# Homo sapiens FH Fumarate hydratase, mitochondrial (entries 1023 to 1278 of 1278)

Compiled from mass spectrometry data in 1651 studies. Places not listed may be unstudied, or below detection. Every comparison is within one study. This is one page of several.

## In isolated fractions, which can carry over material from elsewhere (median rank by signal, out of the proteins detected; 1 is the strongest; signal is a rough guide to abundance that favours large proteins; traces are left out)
stem cells from human exfoliated deciduous teeth, culture medium | no. 410 of 2100 (1 study)
KM12L4a cells, culture medium | no. 480 of 2700 (1 study)
fetal cortex cerebroids, cellular CHAPS-soluble fraction | no. 470 of 2700 (1 study)
Huh7 cells, cytoplasm | no. 690 of 5700 (1 study)
PC-3 cells, extracellular vesicles | no. 550 of 3600 (1 study)
L363 cells, cell surface | no. 510 of 3000 (1 study)
THP-1 macrophages, culture medium | no. 330 of 1200 (1 study)
HEK293F cells, microsomes | no. 570 of 3500 (1 study)
liver, microsomes | no. 600 of 3800 (1 study)
BLaER1 cells, chromatin | no. 670 of 4800 (1 study)
virions (Human betaherpesvirus 5 with Homo sapiens) | no. 520 of 2800 (1 study)
kidney organoids, extracellular matrix | no. 590 of 3500 (1 study)
MIA PaCa-2 cells, culture medium | no. 500 of 2600 (2 studies, 490 to 520)
BxPC-3 cells, culture medium | no. 500 of 2600 (1 study)
adipocytes, culture medium | no. 400 of 1600 (1 study)
dental pulp stem cells, culture medium | no. 480 of 2300 (1 study)
bone marrow mesenchymal stromal cells, culture medium | no. 440 of 1900 (1 study)
Ewing sarcoma xenograft tumors, plasma membrane (Homo sapiens with Mus musculus) | no. 440 of 1800 (1 study)
HEK293 cells, soluble fraction | no. 680 of 4300 (1 study)
HCT116 cells, culture medium | no. 520 of 2500 (1 study)
HIPEC cells, extracellular vesicles | no. 500 of 2200 (1 study)
LoVo cells, culture medium | no. 490 of 2100 (1 study)
DiFi cells, extracellular nanoparticles | no. 380 of 1300 (1 study)
iPSC-derived cortical neurons, insoluble fraction | no. 610 of 3200 (1 study)
MDA-MB-231 cells, extracellular vesicles | no. 480 of 2000 (1 study)
SUP-B15 cells, cell surface | no. 520 of 2300 (1 study)
MHCCLM3 cells, extracellular vesicles | no. 410 of 1500 (1 study)
PANC-1 cells, culture medium | no. 580 of 2800 (1 study)
3D bone model, culture medium | no. 530 of 2300 (1 study)
PLB-985 cells, extracellular vesicles (Homo sapiens with Aspergillus fumigatus) | no. 430 of 1500 (1 study)
MDA-MB-231 cells, membranes | no. 740 of 4300 (1 study)
PLB-985 cells, extracellular vesicles | no. 440 of 1500 (1 study)
HPDE cells, culture medium | no. 510 of 2000 (1 study)
breast fibroblasts, extracellular vesicles | no. 500 of 1900 (1 study)
liver, RIPA-insoluble fraction | no. 460 of 1600 (1 study)
brain white matter, myelin | no. 790 of 4600 (1 study)
fibroblasts, culture medium | no. 490 of 1700 (1 study)
HIPEC cells, extracellular vesicles (Homo sapiens with Human betaherpesvirus 5) | no. 570 of 2300 (1 study)
HCT116 cells, nucleus | no. 760 of 4100 (2 studies, 530 to 1000)
platelets, secretome | no. 520 of 1900 (1 study)
JEG-3 cells, extracellular vesicles (Homo sapiens with Zika virus) | no. 480 of 1600 (1 study)
MDA-MB-231 cells, cytosol | no. 800 of 4200 (1 study)
NB-EBC1 cells, plasma membrane | no. 880 of 5000 (1 study)
T128 cells, cell surface | no. 660 of 2800 (1 study)
substantia nigra, neuromelanin granules | no. 530 of 1800 (1 study)
TOM-1 cells, cell surface | no. 610 of 2300 (1 study)
HEK293T cells, lysosomes | no. 680 of 2700 (1 study)
iPSC-derived motor neurons, synaptosomes | no. 780 of 3300 (1 study)
Kelly cells, plasma membrane | no. 790 of 3400 (1 study)
ASC52telo cells, extracellular vesicles | no. 840 of 3700 (1 study)
Caco-2 cells, membranes | no. 720 of 2600 (1 study)
HEK293F cells, cytoplasm | no. 1100 of 5700 (1 study)
SEM cells, cell surface | no. 690 of 2400 (1 study)
myotubes, culture medium | no. 720 of 2500 (1 study)
SK-N-AS cells, plasma membrane | no. 950 of 4400 (1 study)
HEK293T cells, microsomes | no. 1200 of 6400 (1 study)
16HBE14o- cells, microvesicles (Homo sapiens with Mycobacteroides abscessus) | no. 980 of 4500 (1 study)
LAPC-4 cells, extracellular vesicles | no. 1100 of 5600 (1 study)
naive pluripotent stem cells, chromatin | no. 1200 of 5600 (1 study)
virions (Zaire ebolavirus with Homo sapiens) | no. 940 of 3300 (1 study)
iPSC-derived astrocytes, extracellular vesicles (Homo sapiens with JC polyomavirus) | no. 1000 of 3600 (1 study)
iPSC-derived astrocytes, extracellular vesicles | no. 1000 of 3600 (1 study)
SK-N-BE(2)-C cells, plasma membrane | no. 1300 of 4900 (1 study)
NGP cells, plasma membrane | no. 1300 of 5500 (1 study)
neuroblastoma xenograft, plasma membrane | no. 1200 of 4300 (1 study)

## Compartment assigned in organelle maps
mitochondrion | Flp-In 293 cells, MRC-5 cells, fibroblasts, HFFF2 cells, U2OS cells, liver, HEK293 cells, SGBS adipocytes, iNeurons, iPSC-CMs, A549 cells

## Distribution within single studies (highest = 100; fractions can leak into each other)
prostate cancer cell lines 100, biliary tract cancer cell lines 72, breast cancer cell lines 58, esophagus cancer cell lines 57, down to thyroid cancer cells 29
hepatocytes 100, Kupffer cells 24, hepatic stellate cells 6, liver sinusoidal endothelial cells 5
BT-20 cells 100, HCC1937 cells 88, T47D cells 72, MDA-MB-415 cells 33, down to MCF7 cells 19
OCI-AML2 cells 100, SIG-M5 cells 94, HL-60 cells 92, SKM-1 cells 79, down to SET-2 cells 42
A375 cells 100, SK-MEL-1 cells 89, SK-MEL-3 cells 84, SH-4 cells 82, down to G-361 cells 39
TT cells 100, KYSE-270 cells 62, SU.86.86 cells 47, COR-L24 cells 32
Caco-2 cells membranes 100, PNT2 cells membranes 12, SK-BR-3 cells membranes 10
NUGC cells 100, MKN cells 70, HFE cells 46
fractions of trophectoderm stem cells: nanovesicles 100, whole 68, extracellular vesicles 33
RPE1 cells 100, U2OS cells 91, HCT116 cells 54, HEK293T cells 47
SNU-182 cells 100, PLC/PRF/5 cells 58, Hep3B cells 55, PH5CH hepatocytes 55, down to HLE cells 32
K562 cells 100, Jurkat cells 57, NCI-H1975 cells 55, SK-MEL-2 cells 42, down to LPS141 cells 28
MM.1S cells extracellular vesicles 100, U266 cells extracellular vesicles 31, H929 cells extracellular vesicles 27
PANC-1 cells 100, SW1990 cells 82, MIA PaCa-2 cells 67, Panc 10.05 cells 62, down to HPAC cells 35
SNU-182 cells 100, PH5CM-LTb1 cells 63, PH5CH-LTm cells 61, PLC/PRF/5 cells 58, down to HLE cells 32
NCI-H1437 cells culture medium 100, NCI-H1975 cells culture medium 45, NCI-H23 cells culture medium 34
SH-SY5Y cells 100, NBL-S cells 66, NLF cells 44
GIN8 cells 100, GIN31 cells 78, astrocytes 72, GIN28 cells 43
GIN31 cells membranes 100, GIN8 cells membranes 88, astrocytes membranes 79, GIN28 cells membranes 46
OVSAHO cells 100, CaOV3 cells 49, A2780 cells 44, JHOC-5 cells 43, down to ES-2 cells 25
K562 cells 100, NOMO-1 cells 69, MOLM-16 cells 38
MCF10A cells 100, BT-549 cells 21, MDA-MB-231 cells 20
fractions of HEK293T cells: whole 100, REEP5-positive ER membrane vesicles 56, microsomes 50
fractions of HEK293T cells: whole 100, SEC61b-positive ER membrane vesicles 44, microsomes 40
fractions of MDA-MB-231 cells: motile vesicles 100, blebbisomes 50, large extracellular vesicles 22, small extracellular vesicles 3

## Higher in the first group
22Rv1 prostate cancer cells vs benign RWPE-1 cells, both in MEM [human 22Rv1 prostate cancer cells vs human RWPE-1 benign prostate epithelial cells]: 2.4× (n=3)
EBV infection (28 days) vs uninfected [primary B cells isolated from human peripheral blood and cultured]: 1.3× (n=3)
COVID-19 patients vs healthy controls [high-abundance-protein-depleted serum from adult humans]: 1.5× (n=7)
30 days of differentiation vs undifferentiated stem cells [human neocortex-derived neuroepithelial stem cell cultures]: 1.7× (n=3)
60 days of differentiation vs undifferentiated stem cells [human neocortex-derived neuroepithelial stem cell cultures]: 1.8× (n=3)
120 days of differentiation vs undifferentiated stem cells [human neocortex-derived neuroepithelial stem cell cultures]: 1.9× (n=2)
rosiglitazone vs solvent control [adipocytes differentiated in culture from stromal vascular fraction cells of human subcutaneous adipose tissue]: 3.5× (n=7)
3D bioreactor vs 2D plate culture, exomeres [conditioned medium of human DiFi colorectal cancer cells]: 2.7× (n=3)
3D bioreactor vs 2D plate culture, supermeres [conditioned medium of human DiFi colorectal cancer cells]: 2.6× (n=3)
day 12 of HC3X differentiation vs day 0 undifferentiated [human induced pluripotent stem cells undergoing hepatogenic differentiation]: 2.2× (n=4)
day 20 of HC3X differentiation vs day 0 undifferentiated [human induced pluripotent stem cells undergoing hepatogenic differentiation]: 2.8× (n=4)
narciclasine (24 h) vs DMSO [human HMC3 microglial cells]: 1.7× (n=3)
Torin2 (24 h) vs DMSO [human HMC3 microglial cells]: 1.8× (n=3)
MERS-CoV infection (24 h) vs mock [human Huh7 hepatoma cells]: 1.3× (n=3)
day 7 vs day 0 of differentiation [human imBMEP-A immortalized bone marrow erythroid progenitor cells]: 1.5× (n=8)
replicative senescent vs proliferative [NP-40-insoluble fraction of human IMR90 lung fibroblasts]: 2× (n=4)
replicative senescent vs proliferative, both ATP-supplemented [NP-40-insoluble fraction of human IMR90 lung fibroblasts]: 1.6× (n=4)
induced hepatocytes vs iPSCs, both control [induced hepatocytes differentiated from human iPSCs in culture vs human induced pluripotent stem cells]: 1.7× (n=5)
Ngn2-induced neurons (18 days) vs hiPSCs [human hiPSC-derived Ngn2-induced neurons vs human hiPSCs]: 1.7× (n=2)
day 4 vs day 0 of neuronal differentiation [H9 human embryonic stem cells differentiating into induced neurons by NGN2 induction]: 1.4× (n=2)
day 6 vs day 0 of neuronal differentiation [H9 human embryonic stem cells differentiating into induced neurons by NGN2 induction]: 1.5× (n=2)
day 8 vs day 0 of neuronal differentiation [H9 human embryonic stem cells differentiating into induced neurons by NGN2 induction]: 1.6× (n=2)
day 10 vs day 0 of neuronal differentiation [H9 human embryonic stem cells differentiating into induced neurons by NGN2 induction]: 1.7× (n=2)
day 12 vs day 0 of neuronal differentiation [H9 human embryonic stem cells differentiating into induced neurons by NGN2 induction]: 1.5× (n=2)
9 days of differentiation vs undifferentiated iPSCs [human iPSC-derived NGN2-induced glial-free excitatory neurons (igNeurons) differentiated from iPSCs]: 1.9× (n=3)
day 40 neurons vs undifferentiated iPSCs [human iPSC-derived NGN2-induced glial-free excitatory neurons (igNeurons) differentiated from iPSCs]: 3.8× (n=3)
day 7 of neuronal induction vs undifferentiated iPSCs [human iPSC-derived cells carrying doxycycline-inducible NGN2, cultured feeder-free]: 1.8× (n=3)
day 14 of neuronal induction vs undifferentiated iPSCs [human iPSC-derived cells carrying doxycycline-inducible NGN2, cultured feeder-free]: 1.8× (n=3)
aneurysm tissue without thrombus vs control aorta [infrarenal abdominal aorta tissue from human adults]: 1.7× (n=5)
day 60 vs day 5 of maturation, wild type [human iPSC-derived cardiomyocytes]: 7.3× (n=3)
day 60 vs day 5 of maturation, cTnC D65A mutant [human iPSC-derived cardiomyocytes]: 3.5× (n=3)
day 17 of differentiation vs day 0 [human induced pluripotent stem cells differentiated into keratinocytes in culture]: 1.9× (n=5)
day 7 of neuronal differentiation vs undifferentiated iPSCs [human KOLF2.1J iPSCs differentiated into neurons in culture]: 1.5× (n=5)
day 10 of neuronal differentiation vs undifferentiated iPSCs [human KOLF2.1J iPSCs differentiated into neurons in culture]: 1.8× (n=5)
day 14 of neuronal differentiation vs undifferentiated iPSCs [human KOLF2.1J iPSCs differentiated into neurons in culture]: 1.9× (n=5)
day 21 of neuronal differentiation vs undifferentiated iPSCs [human KOLF2.1J iPSCs differentiated into neurons in culture]: 2.1× (n=5)
day 28 of neuronal differentiation vs undifferentiated iPSCs [human KOLF2.1J iPSCs differentiated into neurons in culture]: 2.1× (n=5)
day 5 vs day 3 of doxycycline-induced NGN3 differentiation [human NGN3-inducible iPSC-derived neurons (NGN3m line) differentiated in culture]: 1.7× (n=3)
day 13 of differentiation vs day 0 iPSCs [human Ff-I01 iPSCs differentiated into hepatocyte-like cells in 2D culture]: 1.7× (n=3)
day 17 of differentiation vs day 0 iPSCs [human Ff-I01 iPSCs differentiated into hepatocyte-like cells in 2D culture]: 3.1× (n=2)
day 21 of differentiation vs day 0 iPSCs [human Ff-I01 iPSCs differentiated into hepatocyte-like cells in 2D culture]: 2.3× (n=3)
apical-out suspension culture vs Matrigel culture, both in differentiation medium for 6 days [human jejunal enteroids derived from adult stem cells]: 1.5× (n=4)
PMA vs untreated, in SNORD91A-inactivated cells [human K562 cells with SNORD91A gene inactivated]: 1.6× (n=4)
differentiation day 4 (96 h) vs proliferating myoblasts (day -1) [immortalized human KM155C25 skeletal muscle satellite cells]: 1.4× (n=3)
hepatocellular carcinoma vs intrahepatic cholangiocarcinoma on normal liver [fresh-frozen tumour tissue from patients with liver or bile duct cancers]: 2.6× (n=6)
LNCaP prostate cancer cells vs benign RWPE-1 cells, both in MEM [human LNCaP prostate cancer cells vs human RWPE-1 benign prostate epithelial cells]: 2.1× (n=3)
compound T (48 h) vs DMSO [human LNCaP cells]: 1.5× (n=3)
E14 (1 µM, 18 h) vs DMSO [human MM.1S multiple myeloma cells]: 2× (n=4)
day 10 vs day 1 of differentiation, with IGF1 [primary human myotubes differentiated in culture from skeletal muscle myoblasts in serum-free medium]: 1.5× (n=4)
day 21 neural stem cells vs day 0 iPSCs [3D neural stem cell spheroids derived from human SBAD2 iPSCs by neural induction vs human SBAD2 induced pluripotent stem cells]: 1.5× (n=5)
day 59 duct-like organoids vs day 13 pancreatic progenitors [pancreatic cells differentiated in vitro from human embryonic stem cell line HUES8]: 1.4× (n=3)
PC3 prostate cancer cells vs benign RWPE-1 cells, both in MEM [human PC3 prostate cancer cells vs human RWPE-1 benign prostate epithelial cells]: 1.7× (n=3)
erythrocytes vs circulating reticulocytes [human erythrocytes isolated from peripheral blood vs human circulating reticulocytes isolated from peripheral blood]: 1.9× (n=4)
day 8 vs day 0 of neuronal induction, 3D culture [human ReNcell neural stem cells differentiated into neurons]: 1.3× (n=2)
day 18 vs day 0 of neuronal induction, 3D culture [human ReNcell neural stem cells differentiated into neurons]: 1.4× (n=2)
long-term endurance training vs untrained, in women [vastus lateralis skeletal muscle of adult women]: 1.4× (n=8)
FB23-2 (8 µM, 24 h) vs DMSO [patient-derived SU-DIPGXIII diffuse midline glioma cells]: 1.8× (n=3)
postoperative leakage vs no leakage, day 1 after surgery [postoperative abdominal drain fluid from patients after pancreatic surgery]: 1.5× (n=14)
oxaliplatin vs untreated, both with OGT knockdown [human SW620 colorectal cancer cells]: 1.7× (n=3)
MVA infection (12 h) vs mock-infected (12 h) [PMA-differentiated human THP-1 macrophages]: 1.4× (n=2)
MVA infection with cytosine arabinoside (12 h) vs mock-infected (12 h) [PMA-differentiated human THP-1 macrophages]: 1.4× (n=2)
PMA-differentiated M0 macrophages vs undifferentiated THP-1 monocytes [PMA-differentiated human THP-1 macrophages vs human THP-1 cells]: 1.8× (n=3)
H2O2 (60 min) vs untreated [chromatin fraction of human U2OS cells]: 1.8× (n=4)

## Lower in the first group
Crohn's disease affected area vs control [ascending colon biopsies from pediatric patients]: 2.2× (n=32)
ulcerative colitis affected area vs control [ascending colon biopsies from pediatric patients]: 1.8× (n=30)
BT-549 triple-negative breast cancer cells vs non-tumorigenic MCF-10A cells [human BT-549 breast cancer cells vs human MCF-10A breast epithelial cells]: 4.7× (n=9)
hESC-macrophage engraftment vs no macrophages, day 14 [engineered cardiac microtissues from human embryonic stem cell-derived cardiomyocytes and fibroblasts]: 1.6× (n=9)
Barrett's esophagus vs normal esophagus [esophageal biopsies from humans]: 4.1× (n=5)
ADAM12S overexpression vs ZsGreen control [human H1688 small cell lung cancer cells stably expressing ZsGreen]: 2.2× (n=3)
CSC-enriched spheroids in serum-free 3D culture vs adherent parental cells in serum-containing medium [human HCT116 colorectal cancer cells]: 2× (n=3)
MLN4924 vs DMSO in cysteine-free medium [human HEK293T cells]: 1.5× (n=4)
HNF4A DNA-binding domain deletion vs wild type, at day 16 [immature hepatocytes (day 16 of differentiation) derived from human embryonic stem cells]: 2× (n=4)
ionizing radiation-induced senescence vs proliferating cells [human hTERT RPE-1 retinal pigment epithelial cells]: 1.5× (n=4)
iPSC 201B7 vs parental dermal fibroblasts [human induced pluripotent stem cells 201B7 vs human dermal fibroblasts HDF1388 in culture]: 1.9× (n=3)
day 4 of differentiation vs day 0 iPSCs [human Ff-I01 iPSCs differentiated into hepatocyte-like cells in 2D culture]: 1.3× (n=2)
chronic BRAF-inhibitor resistant vs parental, both DMSO-treated [human K029A melanoma cells]: 1.3× (n=3)
MYLIP knockdown vs non-targeting control [lysosomes isolated by Lyso-IP from human K562 CRISPRi cells (total lysosomal extract)]: 1.3× (n=3)
diabetic kidney disease vs non-diseased kidney [formalin-fixed paraffin-embedded kidney explant tissue from humans]: 1.8× (n=5)
hepatocellular carcinoma tumor vs adjacent non-tumor tissue [liver tissue from patients with hepatocellular carcinoma]: 1.8× (n=124)
lymphocyte-rich hepatocellular carcinoma vs adjacent normal tissue [formalin-fixed paraffin-embedded liver tissue from patients with hepatocellular carcinoma]: 1.8× (n=13)
severe alcohol-related hepatitis vs healthy liver [RIPA-soluble protein fraction of human liver tissue]: 2.1× (n=11)
severe alcohol-related hepatitis vs healthy liver [RIPA-insoluble protein fraction of human liver tissue]: 1.6× (n=11)
CL1-5 cell line vs CL1-0 cell line [membrane proteins from human lung adenocarcinoma cell lines]: quantified only in CL1-0 (n=3)
TGF-β1 (10 days) vs untreated [human MCF10A cells]: 1.3× (n=2)
palbociclib (7 days) vs DMSO, in serum-containing medium [human MDA-MB-231 breast cancer cells]: 1.3× (n=2)
TR-57 (150 nM, 48 h) vs DMSO vehicle [human MDA-MB-231 triple-negative breast cancer cells]: 1.6× (n=11)
MDA-MB-231 triple-negative breast cancer cells vs non-tumorigenic MCF-10A cells [human MDA-MB-231 breast cancer cells vs human MCF-10A breast epithelial cells]: 4.9× (n=9)
formalin-fixed paraffin-embedded vs fresh frozen preservation [WHO grade I meningioma tumour tissue from patients]: 1.7× (n=8)
ONECUT2 induction with doxycycline vs uninduced [human NCI-H510 small cell lung cancer cells with doxycycline-inducible ONECUT2]: 3× (n=4)
pancreatoblastoma vs normal [formalin-fixed paraffin-embedded pancreas tissue from people]: 2.2× (n=9)
pancreatic ductal adenocarcinoma vs normal [formalin-fixed paraffin-embedded pancreas tissue from people]: 2.1× (n=9)
ST8Sia2 siRNA silencing vs transfection reagent alone, both infected with T. cruzi [human SH-SY5Y neuroblastoma cells infected with Trypanosoma cruzi]: 2× (n=3)
PRDX6 knockout vs wild type [human SNU475 hepatocarcinoma cells]: 1.6× (n=4)
periprosthetic joint infection vs non-infectious arthroplasty failure [sonicate fluid from arthroplasty components removed at revision surgery from people]: 3× (n=24)
TNF plus cycloheximide (4 h) vs before treatment [culture supernatant of human THP-1 cells]: 2.2× (n=4)
TNF plus cycloheximide (24 h) vs before treatment [culture supernatant of human THP-1 cells]: 3.5× (n=4)
U266 EVs vs MM.1s EVs [extracellular vesicles from human U266 multiple myeloma cells vs extracellular vesicles from human MM.1s multiple myeloma cells]: 2.8× (n=3)
olaparib vs DMSO, both ARH3 knockout with 90 min H2O2 [chromatin fraction of human U2OS ARH3 knockout cells]: 1.5× (n=4)
TNF plus Smac mimetic plus IDN-6556 (3 h) vs untreated [culture supernatant of human U937 cells]: 1.9× (n=4)

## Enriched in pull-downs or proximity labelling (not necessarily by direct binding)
HA-SARS-CoV-2 ORF3 pull-down vs control pull-down [anti-HA pull-downs from human A549 cells expressing HA-tagged viral proteins]: quantified only in SARS2 ORF3 (n=4)
3xFLAG-AMBRA1 pull-down vs 3xFLAG alone, both with pevonedistat [anti-FLAG pull-downs from human BT-12 atypical teratoid rhabdoid tumor cells]: 2.2× (n=5)
MyrPalm-BirA* with biotin vs non-targeted BirA* [streptavidin pull-downs from sucrose-gradient fractions of human cells expressing MyrPalm-BirA* vs streptavidin pull-downs from sucrose-gradient fractions of human cells expressing BirA*]: quantified only in MyrPalm plus biotin (n=2)
PIH1D1 BioID vs EGFP BioID, starvation [streptavidin pull-downs of BioID-labelled proteins from human Flp-In T-REx 293 cells]: quantified only in PIH1D1 starved (n=3)
RPAP3 BioID vs EGFP BioID, with FBS [streptavidin pull-downs of BioID-labelled proteins from human Flp-In T-REx 293 cells]: quantified only in RPAP3 FBS (n=3)
RPAP3 BioID vs EGFP BioID, starvation [streptavidin pull-downs of BioID-labelled proteins from human Flp-In T-REx 293 cells]: quantified only in RPAP3 starved (n=3)
UXT BioID vs EGFP BioID, with FBS [streptavidin pull-downs of BioID-labelled proteins from human Flp-In T-REx 293 cells]: quantified only in UXT FBS (n=3)
UXT BioID vs EGFP BioID, starvation [streptavidin pull-downs of BioID-labelled proteins from human Flp-In T-REx 293 cells]: quantified only in UXT starved (n=3)
HA lysosome IP vs FLAG control IP, both DMSO-treated [lysosome immunoprecipitates (LysoIP, HA-tagged) from patient-derived glioblastoma stem-like cells vs FLAG-tag control immunoprecipitates from patient-derived glioblastoma stem-like cells]: 3.2× (n=4)
anti-Protrudin immunoprecipitation vs no-antibody control [immunoprecipitates from DSP-crosslinked human HCT116 cells]: quantified only in Protrudin IP (n=3)
MTS-APEX2 labelling pull-down vs negative control [streptavidin pull-downs of biotin-labelled proteins from human HEK293 cells expressing mitochondrial matrix-targeted APEX2]: 7.6× (n=3)
anti-SSBP1 antibody vs control IgG [antibody-guided proximity-labeling pull-downs from human HEK293T cells]: 6.9× (n=3)
anti-TOMM20 antibody vs control IgG [antibody-guided proximity-labeling pull-downs from human HEK293T cells]: 5.4× (n=3)
BBS4-GFP pull-down vs GFP alone [anti-GFP pull-downs from human HEK293T cells transfected with GFP constructs]: 60× (n=4)
TLR7 probe vs IgG control [streptavidin pull-downs of cell-surface proximity-labelled human MEL562 melanoma cells]: 7.3× (n=3)
endocytosed biotinylated capture vs control capture, hypoxia [streptavidin pull-downs from patient-derived glioblastoma culture U3017MG]: 5.9× (n=3)
Flag-Tet2CD pull-down vs empty vector pull-down [anti-FLAG pull-downs from human SW480 colon cancer cells]: quantified only in SW480 Tet2CD (n=3, technical repeats)
surface-biotinylated capture vs control capture, hypoxia [streptavidin pull-downs from human U87MG glioma cells]: 3.9× (n=3)
FRS2-APEX2 pull-down vs FRS2-mNeonGreen no-APEX control, in serum-free medium [streptavidin pull-downs of biotin-phenol-labeled proteins from human UW228 medulloblastoma cells expressing FRS2 fusions]: quantified only in APEX2 serum-free (n=3)

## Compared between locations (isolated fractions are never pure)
primary adipocytes vs stromal vascular fraction [Homo sapiens]: 1.6× higher (n=7)
density fraction 4 (endo-lysosomal-enriched EVs) vs fraction 1 (plasma membrane-enriched EVs) [extracellular vesicles isolated by density gradient from postmortem brain tissue of individuals with Alzheimer's disease]: 1.9× lower (n=8)
density fraction 7 (mitochondria-enriched EVs) vs fraction 4 (endo-lysosomal-enriched EVs) [extracellular vesicles isolated by density gradient from postmortem brain tissue of individuals with Alzheimer's disease]: 1.9× higher (n=8)
density fraction 8 vs fraction 1 [extracellular vesicles isolated by density gradient from postmortem brain tissue of individuals with Alzheimer's disease]: 1.8× higher (n=5)
membrane/organelle fraction vs cytosol, resting cells [Homo sapiens CD4+ T cells]: 3.3× higher (n=3)
CD8+ T cells vs B cells [Homo sapiens]: 1.8× lower (n=4)
isolated cerebral vessels vs bulk cortical tissue [cortical brain tissue of healthy adult humans]: 2.6× lower (n=4)
nucleus vs cytoplasm in mock-infected cells [Homo sapiens cultured cells]: 12× lower (n=4)
exomeres vs extracellular vesicle pellet, 2D culture [conditioned medium of human DiFi colorectal cancer cells]: quantified only in Exomere 2D (n=3)
supermeres vs extracellular vesicle pellet, 2D culture [conditioned medium of human DiFi colorectal cancer cells]: quantified only in Supermere 2D (n=3)
exomeres vs extracellular vesicle pellet, 3D culture [conditioned medium of human DiFi colorectal cancer cells]: 4× higher (n=3)
supermeres vs extracellular vesicle pellet, 3D culture [conditioned medium of human DiFi colorectal cancer cells]: 2.4× higher (n=3)
embryonic stem cells vs foreskin fibroblasts [Homo sapiens]: 1.7× lower (n=3)
fibroblasts vs iPSCs [Homo sapiens]: 1.4× higher (n=3)
nuclear vs cytoplasmic fraction, mock-infected [Homo sapiens foreskin fibroblasts]: 9.9× lower (n=3)
tumor cell regions vs cancer-associated fibroblast regions [Homo sapiens]: 2× higher (n=3)
HCT116 vs HCT15 cells, both with BSA vehicle [Homo sapiens]: 1.6× lower (n=6)
nuclear fraction vs cytoplasmic fraction [Homo sapiens HEK293F cells]: 5.7× lower (n=4)
microsomes vs cell lysate [human HEK293T cells expressing cleavable epitope-tagged REEP5]: 2× lower (n=3)
microsomes vs cell lysate [human HEK293T cells expressing cleavable epitope-tagged SEC61b]: 2.6× lower (n=3)
hepatic stellate cells vs hepatocytes [Homo sapiens]: 12× lower (n=3)
HLE cells vs PH5CH hepatocytes [Homo sapiens]: 1.6× lower (n=3)
HUVECs vs iPSCs [Homo sapiens]: 1.5× higher (n=3)
neurites vs somata, wild-type ZNF804A [Homo sapiens iPSC-derived cortical neurons]: 1.6× lower (n=5)
100,000 g pellet vs 10,000 g pellet [extracellular vesicles from conditioned medium of human Jurkat cells]: 1.8× lower (n=3)
KURAMOCHI vs OVSAHO cells [Homo sapiens]: 2.7× lower (n=6)
liver sinusoidal endothelial cells vs hepatocytes [Homo sapiens]: 16× lower (n=3)
blood vessels vs alveoli [laser-microdissected formalin-fixed paraffin-embedded lung sections from people with idiopathic pulmonary fibrosis]: 15× higher (n=3)
MCF-7 vs HEK293 cells [Homo sapiens]: 2.2× higher (n=3)
MoVes vs small EVs [extracellular vesicles from human MDA-MB-231 breast cancer cells]: 33× higher (n=3)
monocytes vs CD8+ T cells [Homo sapiens]: 2× higher (n=4)
stroma vs tumor epithelium [Homo sapiens]: 2.5× lower (n=15)
RKO cells vs iPSCs [Homo sapiens]: 1.6× higher (n=3)
skull vs pelvis [Homo sapiens]: 1.7× higher (n=15)
small extracellular vesicles vs cell lysate [human SW480 colorectal cancer cells]: quantified only in SW480 lysate (n=3)
small membrane-bound remnants vs cell lysate [human SW620 colorectal cancer cells]: 4.6× lower (n=3)
extracellular vesicles vs whole cell lysate [Homo sapiens trophectoderm stem cells]: 2× lower (n=6)
white matter vs cortex in control brain [laser-microdissected formalin-fixed post-mortem human brain tissue]: 1.6× lower (n=3)

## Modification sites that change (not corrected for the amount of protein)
K100 acetylation (P07954): HDAC3 knockout with catalytically inactive HDAC3 vs wild type [human HAP1 cells]: 1.9× lower (n=3)
K221 acetylation (P07954): HDAC2 knockout with catalytically inactive HDAC2 vs wild type [human HAP1 cells]: 1.6× lower (n=3)
K221 acetylation (P07954): HDAC3 knockout with catalytically inactive HDAC3 vs wild type [human HAP1 cells]: 1.5× lower (n=3)
K230 acetylation (P07954): HDAC3 knockout with catalytically inactive HDAC3 vs wild type [human HAP1 cells]: 1.5× lower (n=3)
K292 acetylation (P07954): HDAC2 knockout with catalytically inactive HDAC2 vs wild type [human HAP1 cells]: 2.2× lower (n=3)
K292 acetylation (P07954): HDAC3 knockout with catalytically inactive HDAC3 vs wild type [human HAP1 cells]: 1.7× lower (n=3)
K473 acetylation (P07954): HDAC3 knockout with catalytically inactive HDAC3 vs wild type [human HAP1 cells]: 1.4× lower (n=3)
K66 acetylation (P07954): HDAC2 knockout with catalytically inactive HDAC2 vs wild type [human HAP1 cells]: 1.6× lower (n=3)
S351 phosphorylation (P07954): 10% serum (10 min) vs untreated [human DLD-1 cells]: 2.1× lower (n=4)